Title: Leucine-rich repeat flightless-interacting protein 2 (Lrrfip2), Mus musculus [Q91WK0]

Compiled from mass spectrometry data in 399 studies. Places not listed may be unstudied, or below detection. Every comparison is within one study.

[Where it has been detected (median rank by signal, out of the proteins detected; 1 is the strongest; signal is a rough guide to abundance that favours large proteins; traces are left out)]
• colon epithelium (Mus musculus with Citrobacter rodentium)  no. 1000 of 6300 (1 study)
• mini-oocytes  no. 1100 of 6000 (1 study)
• femur  no. 1100 of 6200 (1 study)
• small intestine  no. 1100 of 6000 (2 studies, 490 to 1800)
• oocytes  no. 920 of 3600 (4 studies, 430 to 2000)
• full-grown oocytes  no. 980 of 3200 (2 studies, 910 to 1000)
• pelvis  no. 1400 of 6100 (1 study)
• heart left ventricle  no. 1200 of 4000 (2 studies, 1000 to 1400)
• gonadal white adipocytes  no. 1600 of 7600 (1 study)
• hepatocytes  no. 1600 of 6600 (3 studies, 690 to 2600)
• forearm bone  no. 1500 of 6400 (1 study)
• renal proximal tubule cells  no. 880 of 2000 (1 study)
• pancreatic cancer cells  no. 1700 of 7100 (1 study)
• tendon  no. 980 of 2300 (1 study)
• mesangial cells  no. 1200 of 3500 (1 study)
• spinal cord  no. 1600 of 5400 (2 studies, 130 to 3100)
• kidney glomerulus  no. 2100 of 8800 (1 study)
• splenic red pulp macrophages  no. 1800 of 6400 (1 study)
• peritoneal mast cells  no. 1500 of 4700 (1 study)
• late 2-cell embryo  no. 1600 of 5200 (2 studies, 1400 to 1900)
• podocytes  no. 2000 of 7400 (1 study)
• bone marrow neutrophils  no. 1500 of 4000 (3 studies, 1300 to 2200)
• C2C12 cells  no. 2000 of 7200 (1 study)
• paw skin  no. 1900 of 6900 (2 studies, 1600 to 2300)
• dorsal root ganglion  no. 2100 of 7900 (3 studies, 1900 to 3400)
• cultured microglia  no. 2000 of 7000 (1 study)
• late 1-cell embryo  no. 1700 of 5200 (2 studies, 1500 to 1900)
• MII oocytes  no. 1700 of 5200 (2 studies, 1500 to 2000)
• olfactory bulb  no. 1700 of 5200 (2 studies, 690 to 2700)
• lung  no. 1800 of 5700 (16 studies, middle half 1300 to 2700)
• diaphragm  no. 1900 of 6100 (1 study)
• pancreatic beta cells  no. 1300 of 2700 (2 studies, 450 to 2100)
• glomerulus  no. 2000 of 6300 (3 studies, 1600 to 3200)
• pancreatic islets  no. 2100 of 7200 (4 studies, 1800 to 3700)
• small intestine epithelium  no. 1600 of 4200 (2 studies, 1500 to 1800)
• thalamus  no. 2400 of 8800 (1 study)
• colon epithelial cells  no. 1700 of 4700 (5 studies, 1300 to 2900)
• glomerular endothelial cells  no. 1700 of 4000 (1 study)
• alveolar type 2 cells  no. 1600 of 3700 (1 study)
• bone marrow-derived dendritic cells (Mus musculus with Murine coronavirus)  no. 1300 of 2600 (1 study)
• kidney abscess (Mus musculus with Staphylococcus aureus)  no. 1200 of 2100 (1 study)
• natural killer cells  no. 1800 of 4600 (1 study)
• intestinal epithelial cells  no. 2300 of 7300 (1 study)
• CGR8 cells  no. 2100 of 6000 (1 study)
• 2-cell embryo  no. 1300 of 2200 (1 study)
• thoracic aorta  no. 2400 of 7900 (1 study)
• heart  no. 1800 of 4500 (20 studies, middle half 1400 to 2300)
• blood basophils  no. 1700 of 3700 (1 study)
• lung neutrophils  no. 1700 of 4000 (2 studies, 1700 to 1800)
• left ventricle  no. 1900 of 4800 (3 studies, 1900 to 2000)
• intestine  no. 2400 of 7600 (3 studies, 2400 to 2500)
• reprogrammed hepatocytes  no. 1700 of 3800 (1 study)
• round spermatids  no. 2200 of 6100 (2 studies, 2000 to 2400)
• abscess interface (Mus musculus with Staphylococcus aureus)  no. 1300 of 2200 (1 study)
• immortalized bone marrow-derived macrophages  no. 1900 of 4800 (4 studies, 1600 to 3400)
• B16 cells  no. 2100 of 5600 (1 study)
• 1-cell embryo  no. 1400 of 2500 (1 study)
• bone marrow-derived dendritic cells  no. 1500 of 2900 (2 studies, 1400 to 1700)
• kidney cortex  no. 1200 of 1800 (1 study)
• soleus muscle  no. 2000 of 5000 (2 studies, 1600 to 2400)
• leukemia stem cells  no. 2200 of 6100 (2 studies, 1900 to 2600)
• RAW264.7 cells  no. 2100 of 5300 (3 studies, 1200 to 3100)
• distal colon  no. 2200 of 6000 (1 study)
• lung adenocarcinoma cells  no. 2200 of 5500 (1 study)
• colon  no. 2700 of 8200 (4 studies, 1300 to 3600)
• proximal colon  no. 2300 of 5900 (1 study)
• spermatogonia  no. 2300 of 5900 (2 studies, 1400 to 3100)
• bone marrow-derived macrophages  no. 2300 of 6200 (8 studies, middle half 2200 to 2600)
• large intestine  no. 2500 of 7300 (1 study)
• colon (Mus musculus with Citrobacter rodentium)  no. 2100 of 4700 (1 study)
• ileum  no. 2300 of 6100 (1 study)
• frontal cortex  no. 2200 of 5400 (2 studies, 2000 to 2400)
• morula  no. 2000 of 4300 (2 studies, 1500 to 2600)
• pancreas  no. 2700 of 7400 (2 studies, 1000 to 4300)
• retina  no. 2400 of 5800 (3 studies, 1700 to 2900)
• Neuro-2a cells  no. 2600 of 7200 (2 studies, 2600 to 2700)
• kidney medullary cells  no. 2000 of 4200 (1 study)
• lung tumor  no. 2300 of 5500 (1 study)
• Paneth cells  no. 2100 of 4600 (1 study)
• jejunum  no. 2600 of 6700 (2 studies, 2100 to 3100)
• Paneth cells (Mus musculus with Salmonella enterica)  no. 2100 of 4600 (1 study)
• mast cells  no. 2600 of 6600 (1 study)
• skeletal muscle  no. 2800 of 7500 (2 studies, 2200 to 3400)
• Hoxb8-derived macrophages  no. 2300 of 5100 (2 studies, 1900 to 2700)
• Hepa 1-6 cells  no. 2600 of 6100 (2 studies, 2500 to 2600)
• Th2 cells  no. 2800 of 7200 (2 studies, 2700 to 2800)
• tenocytes  no. 2600 of 6200 (1 study)
• bone marrow inflammatory monocytes  no. 2700 of 6700 (1 study)
• glomeruli  no. 3200 of 9700 (1 study)
• brain endothelial cells  no. 2800 of 7200 (1 study)
• hematopoietic progenitor cells  no. 2700 of 6600 (1 study)
• liver-recruited macrophages  no. 2300 of 4600 (1 study)
• liver sinusoidal endothelial cells  no. 2700 of 6500 (1 study)
• astrocytes  no. 2800 of 6800 (2 studies, 2700 to 2800)
• pancreatic cancer organoids  no. 2400 of 5100 (1 study)
• peritoneal macrophages  no. 2800 of 6800 (1 study)
• primary myoblasts  no. 2700 of 6000 (1 study)
• Hoxb8-derived neutrophils  no. 2200 of 3900 (1 study)
• peritoneal exudate cells  no. 2400 of 4700 (1 study)
• hepatoma cells  no. 3200 of 8600 (1 study)
• subcutaneous adipose tissue  no. 2700 of 6200 (2 studies, 2000 to 3500)
• NIH-3T3 cells  no. 2600 of 5700 (5 studies, 1400 to 4100)
• small cell lung cancer cells  no. 2600 of 5700 (1 study)
• LLC cells  no. 2600 of 5500 (1 study)
• fibroblasts  no. 2800 of 6400 (2 studies, 2500 to 3100)
• BMA3.1A7 cells  no. 2600 of 5500 (1 study)
• visceral adipose tissue  no. 2800 of 6300 (2 studies, 2500 to 3100)
• B16-F10 cells  no. 3000 of 7400 (1 study)
• macrophages  no. 2600 of 5500 (2 studies, 2400 to 2800)
• embryo  no. 2600 of 5400 (2 studies, 2200 to 3000)
• muscle  no. 2100 of 3500 (1 study)
• AML12 cells  no. 2700 of 5800 (2 studies, 2500 to 3000)
• right ventricle  no. 2600 of 5000 (2 studies, 1900 to 3200)
• embryonic fibroblasts  no. 2900 of 6400 (16 studies, middle half 2400 to 3400)
• cerebral cortex  no. 3000 of 6900 (6 studies, 1100 to 4800)
• cardiac outflow tract  no. 2900 of 6200 (1 study)
• brown adipose tissue  no. 2800 of 6000 (4 studies, 2600 to 3700)
• NSC-34 cells  no. 2900 of 6300 (1 study)
• spermatocytes  no. 3100 of 7000 (1 study)
• forebrain  no. 3200 of 7600 (1 study)
• brain  no. 3100 of 6800 (18 studies, middle half 2500 to 3900)
• MH22a cells  no. 3000 of 6300 (1 study)
• Th17 cells  no. 2900 of 6000 (1 study)
• cecum  no. 2400 of 4200 (1 study)
• cortical neurons  no. 2900 of 6000 (5 studies, 1300 to 3600)
• E0771 cells  no. 2900 of 6000 (1 study)
• testis  no. 2900 of 5900 (7 studies, 1800 to 4000)
• calvarial osteoblasts  no. 2600 of 4800 (1 study)
• alveolar macrophages  no. 2400 of 4000 (1 study)
• liver endothelial cells  no. 2400 of 4100 (1 study)
• mIMCD-3 cells  no. 2700 of 5100 (2 studies, 2500 to 3000)
• microglia  no. 3200 of 6700 (4 studies, 2500 to 4900)
• sciatic nerve  no. 3200 of 6700 (4 studies, 2600 to 4100)
• aorta  no. 2600 of 4400 (3 studies, 2200 to 3200)
• synovial fluid cells  no. 2200 of 3100 (1 study)
• neuroblastoma tumor  no. 3500 of 8200 (2 studies, 2900 to 4100)
• calvaria  no. 2600 of 4600 (1 study)
• skin fibroblasts  no. 2900 of 5400 (1 study)
• liver  no. 2900 of 5500 (51 studies, middle half 2100 to 3300)
• preosteoclasts  no. 3000 of 5600 (1 study)
• induced regulatory T cells  no. 2400 of 3800 (1 study)
• embryo head  no. 3400 of 7400 (1 study)
• activated CD4+ T cells  no. 2800 of 4800 (1 study)
• left atrium  no. 2900 of 5300 (2 studies, 2500 to 3400)
• ML-1 cells  no. 3400 of 7000 (1 study)
• pancreatic epithelial cells  no. 3000 of 5400 (1 study)
• hippocampus  no. 3000 of 5500 (11 studies, middle half 2500 to 3900)
• striatum  no. 3400 of 7200 (4 studies, 2600 to 4100)
• circle of Willis  no. 2600 of 4000 (1 study)
• cortical astrocytes  no. 3300 of 6500 (1 study)
• muscle stem cells  no. 3100 of 5900 (2 studies, 2500 to 3800)
• BV-2 cells  no. 3200 of 6200 (3 studies, 3200 to 3300)
• MEF cells  no. 3000 of 5100 (1 study)
• spinal cord stem cell cultures  no. 3600 of 7700 (1 study)
• posterior presomitic mesoderm  no. 3600 of 7400 (1 study)
• naive CD4+ T cells  no. 2600 of 3800 (1 study)
• lung fibroblasts  no. 3500 of 7100 (1 study)
• kidney  no. 3400 of 6300 (12 studies, middle half 2900 to 3600)
• somites  no. 3700 of 7500 (1 study)
• pericytes  no. 3000 of 5000 (1 study)
• right atrium  no. 3200 of 5500 (2 studies, 3100 to 3300)
• intestinal crypts  no. 2800 of 4100 (1 study)
• blood progenitor cells  no. 4000 of 8300 (1 study)
• epididymal white adipose tissue  no. 3000 of 4800 (3 studies, 2000 to 3500)
• cortical neurons (Mus musculus with West Nile virus)  no. 3000 of 4800 (1 study)
• MIN6 cells  no. 4000 of 8300 (1 study)
• anterior presomitic mesoderm  no. 3800 of 7500 (1 study)
• Ba/F3 cells  no. 3200 of 5300 (2 studies, 3100 to 3400)
• blood myeloid cells  no. 3500 of 6000 (1 study)
• cerebellum  no. 3700 of 6900 (3 studies, 2700 to 4300)
• prefrontal cortex  no. 3500 of 6200 (3 studies, 3500 to 3800)
• kidney tubules  no. 3600 of 6600 (1 study)
• activated splenocytes  no. 3200 of 5000 (1 study)
• head  no. 3400 of 5800 (1 study)
• gonadal adipose tissue  no. 3600 of 6400 (1 study)
• LM3 cells  no. 3500 of 5800 (1 study)
• T cells  no. 4000 of 7400 (1 study)
• gastruloids  no. 3300 of 5000 (1 study)
• embryonic stem cells  no. 3500 of 5600 (13 studies, middle half 2700 to 4400)
• pluripotent stem cells  no. 3900 of 7000 (1 study)
• subcutaneous white adipose tissue  no. 3900 of 7100 (2 studies)
• ovary  no. 3900 of 6900 (2 studies, 3500 to 4300)
• N9 microglia  no. 3900 of 6300 (1 study)
• lymph node T cells  no. 4100 of 7000 (1 study)
• neocortex  no. 3500 of 5100 (1 study)
• iKras PDAC cells  no. 3500 of 5100 (1 study)
• spinal cord neural stem cells  no. 3600 of 5400 (1 study)
• CD4+ T cells  no. 4200 of 7200 (4 studies, 3800 to 4600)
• intestinal organoids  no. 3600 of 5300 (2 studies, 3100 to 4200)
• bEnd.3 cells  no. 3700 of 5600 (1 study)
• MutuDC cells  no. 4000 of 6400 (1 study)
• J774A.1 cells  no. 3900 of 5900 (1 study)
• hypothalamus  no. 4200 of 6700 (4 studies, 2100 to 4800)
• CD8+ T cells  no. 4500 of 7700 (4 studies, 1800 to 4900)
• B cells  no. 4500 of 7500 (1 study)
• spleen  no. 4800 of 8100 (7 studies, 1300 to 5300)
• stomach  no. 4800 of 7700 (3 studies, 4300 to 5300)
• hippocampal neurons  no. 5100 of 8000 (1 study)
• activated B cells  no. 5100 of 7800 (2 studies, 4600 to 5600)
• thymus  no. 5400 of 8000 (1 study)
• IMG microglial cells  no. 5600 of 8300 (1 study)

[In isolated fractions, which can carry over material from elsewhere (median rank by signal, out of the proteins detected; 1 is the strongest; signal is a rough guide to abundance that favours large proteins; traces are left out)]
• brain and spinal cord, myelin  no. 810 of 4400 (1 study)
• lung, nuclear extract  no. 1100 of 7400 (1 study)
• bone marrow neutrophils, neutrophil extracellular traps  no. 970 of 4600 (1 study)
• liver, nuclear extract  no. 1300 of 6500 (1 study)
• kidney, nuclear extract  no. 1400 of 7200 (1 study)
• MH-S cells, extracellular vesicles  no. 1100 of 4300 (1 study)
• bone marrow neutrophils, neutrophil extracellular traps (Mus musculus with SFTS virus)  no. 1100 of 4200 (1 study)
• embryonic stem cells, nucleus  no. 1500 of 6700 (1 study)
• heart, membranes  no. 1400 of 4900 (1 study)
• C2C12 cells, cytoplasm  no. 1700 of 6900 (1 study)

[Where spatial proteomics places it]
• actin-binding proteins  cortical neurons

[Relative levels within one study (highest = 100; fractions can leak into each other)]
• mesangial cells 100, glomerular endothelial cells 66, podocytes 21
• cultured microglia 100, BV-2 cells 40, microglia 40
• liver 100, small intestine 90, heart 84, kidney 69, down to bone marrow 15
• paw skin 100, dorsal spinal cord 91, dorsal root ganglion 35, sciatic nerve 32
• fractions of neural stem cells: cytosol 100, whole 57, nucleus 47

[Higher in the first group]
• activated vs naive [primary B cells from mouse lymph nodes]: 2.8-fold (n=3)
• Compound 27 Elovl1 inhibitor (5 days) vs vehicle [cytoplasmic fraction of bone marrow cells from INR leukemic mice co-cultured with bone marrow endothelial cells]: 1.6-fold (n=3)
• medium from Atg7 knockout adipocytes vs medium from wild type adipocytes, both on high-fat diet [medium conditioned for 24 h by gonadal white adipose tissue adipocytes from high-fat-diet-fed mice]: 1.7-fold (n=4)
• day 4 neutrophils vs day 0 progenitors, control cells [neutrophils differentiated from mouse Hoxb8 cells for 4 days vs mouse Hoxb8 cell-derived progenitors, before differentiation]: 2.1-fold (n=3)
• Pam3CSK4 (100 ng/mL, 6 h) vs untreated [immortalized bone-marrow-derived macrophages from mice]: 1.9-fold (n=3)
• extracellular Kdo2-lipid A (1 ng/mL, 24 h) vs untreated [immortalized bone-marrow-derived macrophages from mice]: 1.6-fold (n=3)
• Pam3CSK4 priming then transfected Kdo2-lipid A vs untreated [immortalized bone-marrow-derived macrophages from mice]: 2.1-fold (n=3)
• high-fat diet-induced obesity vs chow-fed control [inguinal white adipose tissue of adult male C57BL/6J mice]: 2.2-fold (n=5)
• differentiated enterocyte-like state (Wnt inhibition with IWP-2) vs crypt-like state (Wnt stimulation with CHIR99021) [mini-gut organoids grown from mouse Lgr5+ intestinal stem cells in Matrigel]: 1.7-fold (n=3)
• differentiated (Wnt inhibition, IWP-2) vs crypt-like (Wnt stimulation, CHIR99021) [mini-gut organoids grown in Matrigel from mouse Lgr5+ intestinal stem cells]: 1.6-fold (n=3)
• hepatocyte Tsc1 knockout with RagA GTP vs wild type [livers of adult female mice after 24 h fasting]: 1.4-fold (n=4)
• cold (5 °C) vs thermoneutral (30 °C), 3 weeks [liver of male C57BL/6J mice]: 1.6-fold (n=8)
• APP NL-G-F knock-in vs wild type, 12 months old [CD11b-positive microglia isolated from cerebrum of mice]: 1.5-fold (n=3)
• postnatal day 5 vs day 2 [oocytes isolated from mouse ovaries]: 2.7-fold (n=6)
• ERK inhibitor (24 h) vs DMSO [primary myoblasts isolated from mouse gastrocnemius muscle and expanded in culture]: 1.9-fold (n=3)
• IFN-γ and LPS (24 h) vs untreated [mouse RAW264.7 macrophage cell line]: 2.2-fold (n=3, technical repeats)
• Maea conditional knockout vs wild type [sorted blood reticulocytes of mice]: 1.4-fold (n=3)
• Ube2h conditional knockout (Vav1-Cre) vs wild type [sorted blood reticulocytes of mice]: 1.8-fold (n=3)
• Maea conditional knockout (Vav1-Cre) vs wild type [sorted blood reticulocytes of mice]: 1.8-fold (n=2)
• Mov10l1 conditional knockout vs littermate control [testes of adult mice]: 2-fold (n=5)

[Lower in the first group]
• anti-CD40 + IL-4 (40 h) vs naive [B cells purified from lymph nodes of adult C57BL/6 mice]: 1.6-fold (n=3)
• anti-IgM (40 h) vs naive [B cells purified from lymph nodes of adult C57BL/6 mice]: 2.3-fold (n=3)
• anti-IgM + anti-CD40 (40 h) vs naive [B cells purified from lymph nodes of adult C57BL/6 mice]: 2.5-fold (n=3)
• anti-IgM + anti-CD40 + IL-4 (40 h) vs naive [B cells purified from lymph nodes of adult C57BL/6 mice]: 1.8-fold (n=3)
• quizartinib (24 h) vs untreated [mouse Ba/F3 cells expressing FLT3-ITD with the insertion in the juxtamembrane domain]: 1.6-fold (n=4)
• CYLD-deficient vs wild-type, day 4 of reprogramming [mouse embryonic fibroblasts and early iPSC colonies during reprogramming with Yamanaka factors]: 1.9-fold (n=3)
• day 3 vs day 0 of reprogramming, CYLD-deficient [mouse embryonic fibroblasts and early iPSC colonies during reprogramming with Yamanaka factors]: 1.6-fold (n=3)
• catalytic-mutant LSD1 (A540E/K662A) rescue vs Lsd1 knockout [mouse CCE embryonic stem cells]: 1.3-fold (n=4)
• Slc6a6 (TauT) knockout vs wild type [Lin-negative leukemia stem cells sorted from spleens of leukemic mice]: 1.7-fold (n=5)
• valinomycin vs vehicle [mouse NIH-3T3 fibroblasts]: 6-fold (n=3)
• postnatal day 15 vs day 10 [oocytes isolated from mouse ovaries]: 1.6-fold (n=6)
• 24 h 2D culture of primary hepatocytes vs whole liver [primary hepatocytes isolated from liver of adult male C57BL/6NTac mice and 2D-cultured vs liver of adult male C57BL/6NTac mice]: 2-fold (n=8)

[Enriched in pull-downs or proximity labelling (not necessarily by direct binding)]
• PKA phospho-substrate antibody pull-down vs IgG control [anti-PKA phospho-substrate (RRXS/T) pull-downs from wild-type mouse brain]: quantified only in PKA substrate IP (n=4)
• GFP-Eps8 pull-down vs GFP alone, both untreated [anti-GFP pull-downs from mouse CAD cells]: quantified only in Eps8 untreated (n=5)
• APEX2-CDK3 proximity labeling vs control AAV [biotin-phenol proximity-labeled streptavidin pull-downs from AAV-infected primary mouse cortical neurons]: quantified only in APEX2-CDK3 (n=3)
• HDAC6 pull-down in wild-type vs HDAC6 knockout cells, both treated with cytochalasin D [anti-HDAC6 pull-downs from mouse fibroblast cells]: 19-fold (n=3)
• 3XFLAG-YAP pull-down vs 3XFLAG-Ruby pull-down [anti-FLAG pull-downs from conditionally immortalized mouse podocytes (hsMPs) expressing 3XFLAG-tagged protein]: quantified only in YAP bait (n=5)
• 3XFLAG-TAZ pull-down vs 3XFLAG-Ruby pull-down [anti-FLAG pull-downs from conditionally immortalized mouse podocytes (hsMPs) expressing 3XFLAG-tagged protein]: quantified only in TAZ bait (n=5)

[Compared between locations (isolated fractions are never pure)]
• dorsal spinal cord vs dorsal root ganglia [Mus musculus]: 2.6-fold higher (n=6)
• mesangial cells vs endothelial cells [Mus musculus]: 1.5-fold higher (n=5)
• nucleus vs cytosol [mouse neural stem cells]: 2.1-fold lower (n=4)
• podocytes vs endothelial cells [Mus musculus]: 2.7-fold lower (n=5)
• TIS vs parental cell lysate [Mus musculus T-cell blasts]: quantified only in CD4 TIS (n=3)
• exosomes vs parental cell lysate [Mus musculus T-cell blasts]: quantified only in CD4 exosomes (n=3)
• TIS vs parental cell lysate [Mus musculus T-cell blasts]: quantified only in CD8 TIS (n=3)

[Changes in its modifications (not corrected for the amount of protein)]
• S111 phosphorylation (Q91WK0): chronic insulin vs untreated, both insulin-stimulated [mouse 3T3-L1 adipocytes differentiated in culture]: 1.9-fold higher (n=4)
• S111 phosphorylation (Q91WK0): TNF vs untreated, both insulin-stimulated [mouse 3T3-L1 adipocytes differentiated in culture]: 1.6-fold higher (n=4)
• S111 phosphorylation (Q91WK0): JAK2 V617F vs wild-type JAK2, both untreated [mouse Ba/F3 pro-B cells expressing JAK2]: 1.7-fold lower (n=4)
• S111 phosphorylation (Q91WK0): 32 °C vs 37 °C, both in 350 mOsm/l medium [quiescent primary lung fibroblasts from mice, grown to confluence in culture]: 1.5-fold higher (n=2)
• S18 phosphorylation (Q91WK0): insulin (100 nM, 10 min) vs no insulin, in MPQ-treated cells [mouse 3T3-L1 adipocytes differentiated in culture]: 1.7-fold higher (n=4)
• S18 phosphorylation (Q91WK0): TNF vs untreated, both insulin-stimulated [mouse 3T3-L1 adipocytes differentiated in culture]: 2.1-fold higher (n=4)
• S18 phosphorylation (Q91WK0): TNF vs untreated, both unstimulated [mouse 3T3-L1 adipocytes differentiated in culture]: 1.8-fold higher (n=4)
• S18 phosphorylation (Q91WK0): HBSS starvation (1 h) vs fed DMEM, in ULK1-re-expressing cells [ULK1/ULK2 double knockout mouse embryonic fibroblasts]: 1.7-fold lower (n=5)
• S18 phosphorylation (Q91WK0): high KCl (56 mM, 5 min) vs low KCl (5.6 mM, 5 min) [cultured hippocampal neurons from mouse embryos (DIV21)]: 1.4-fold higher (n=4)
• S91 phosphorylation (Q91WK0): chronic insulin vs untreated, both insulin-stimulated [mouse 3T3-L1 adipocytes differentiated in culture]: 2.2-fold higher (n=4)
• S91 phosphorylation (Q91WK0): long-acting glucagon analogue vs vehicle, chow diet [liver of mice]: 1.9-fold lower (n=4)
• T114 phosphorylation (Q91WK0): chronic insulin vs untreated, both insulin-stimulated [mouse 3T3-L1 adipocytes differentiated in culture]: 2.3-fold higher (n=4)
• T122 and/or S123 and/or S125 phosphorylation (Q91WK0): dexamethasone vs untreated, both unstimulated [mouse 3T3-L1 adipocytes differentiated in culture]: 4-fold lower (n=4)
• T85 phosphorylation (UID57183): 0.1 Gy X-rays vs unirradiated, 0.5 h after irradiation [mouse IB10 embryonic stem cells]: 1.9-fold lower (n=6)